Title: UPF0357 protein YCL012C (YCL012C), Saccharomyces cerevisiae

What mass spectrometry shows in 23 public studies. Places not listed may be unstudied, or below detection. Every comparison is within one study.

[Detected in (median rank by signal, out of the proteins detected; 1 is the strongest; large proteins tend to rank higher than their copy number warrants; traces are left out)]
* cultured cells; rank 2300 of 3900 (16 studies, middle half 1800 to 2500)

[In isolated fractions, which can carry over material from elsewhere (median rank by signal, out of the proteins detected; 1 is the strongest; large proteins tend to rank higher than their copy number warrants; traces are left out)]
* cultured cells, vacuolar membrane; rank 560 of 2600 (1 study)
* cultured cells, ER membranes, Rtn1 immunoisolation; rank 660 of 2300 (1 study)
* cultured cells, 24,000 g pellet; rank 850 of 3400 (1 study)
* cultured cells, 12,000 g pellet; rank 930 of 3600 (1 study)

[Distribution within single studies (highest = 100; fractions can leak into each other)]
* fractions of cultured cells: carbonate-washed membranes 100, ER membranes, Rtn1 immunoisolation 66, crude membranes 39, whole 13
* fractions of cultured cells: 30 kDa filter retentate 100, 100 kDa filter retentate 21
* fractions of cultured cells: 12,000 g pellet 100, 24,000 g pellet 93, 6,000 g pellet 64, 78,000 g pellet 48, down to cytosol 10

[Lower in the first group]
* Saccharomyces cerevisiae cells; Hsf1 depletion with Msn2/Msn4 deletion vs wild type, at 37 °C for 60 min: 1.6× (n=3)
* Saccharomyces cerevisiae W303-derived yeast cells; pho81 deletion vs wild type, both under phosphate starvation: 2.1× (n=3)
* Saccharomyces cerevisiae W303-derived yeast cells; atg13 pho81 double deletion vs wild type, both under phosphate starvation: 2.1× (n=3)
* Saccharomyces cerevisiae W303-derived yeast cells; atg13 deletion vs wild type, both under nitrogen starvation: 1.8× (n=3)
* Saccharomyces cerevisiae W303-derived yeast cells; atg13 pho81 double deletion vs wild type, both under nitrogen starvation: 1.9× (n=3)
* whole cells of Saccharomyces cerevisiae strain BY4741; oleate vs glucose as carbon source: 2.3× (n=4)

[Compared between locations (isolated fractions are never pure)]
* Saccharomyces cerevisiae cells expressing Elo3 bait grown in SCD complete medium; Elo3-isolated ER membranes vs whole cell lysate: 17× higher (n=3)
* Saccharomyces cerevisiae cells expressing Rtn1 bait grown in SCD complete medium; Rtn1-isolated ER membranes vs whole cell lysate: 25× higher (n=3)

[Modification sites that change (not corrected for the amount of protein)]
* S133 phosphorylation (Q8J0M4): Saccharomyces cerevisiae wild-type cells grown in synthetic dextrose complete medium; nitrogen starvation vs exponential growth, wild type: 2× higher (n=6)
* S133 phosphorylation (Q8J0M4): Saccharomyces cerevisiae BY4741 cells; starvation vs exponential growth: 3× higher (n=2)
* S71 phosphorylation (Q8J0M4): Saccharomyces cerevisiae BY4741 cells; starvation vs exponential growth: 7.1× lower (n=2)
* S74 phosphorylation (Q8J0M4): Saccharomyces cerevisiae cells grown in SD medium; heat shock vs exponential growth, both untreated: 2.9× higher (n=3)
* S74 phosphorylation (Q8J0M4): Saccharomyces cerevisiae wild-type cells grown in synthetic dextrose complete medium; nitrogen starvation vs exponential growth, wild type: 1.6× higher (n=6)